Serum metabolites of Burkinabe children before and during Plasmodium falciparum malaria (Metabolon panel, unspecified ion mode)

Children aged 5 to 12 from a malaria-endemic district of Burkina Faso gave serum when free of Plasmodium falciparum. They gave serum again once they became infected, so each child serves as their own control. Falciparum parasites multiply inside red blood cells, which triggers fever, inflammation and oxidative stress in the host. The serum was extracted with methanol and profiled by a commercial UPLC-MS/MS platform that reports named metabolites.

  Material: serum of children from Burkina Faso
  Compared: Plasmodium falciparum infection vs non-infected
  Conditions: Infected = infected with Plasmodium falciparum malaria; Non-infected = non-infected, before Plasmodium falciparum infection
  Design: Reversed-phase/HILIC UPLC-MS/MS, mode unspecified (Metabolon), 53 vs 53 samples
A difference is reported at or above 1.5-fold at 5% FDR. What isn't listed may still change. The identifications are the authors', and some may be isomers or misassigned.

Of 78 compounds tested, none was higher and 1 lower in “Infected” than in “Non-infected”.

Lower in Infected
  Threonic acid  2.4×

Threonate, a four-carbon sugar acid, falls during infection. It is a breakdown product of ascorbate (vitamin C) and also comes from the diet, so lower levels would fit greater ascorbate use under oxidative stress, though intake during illness may also play a part. The drop is strong in some children and small in others.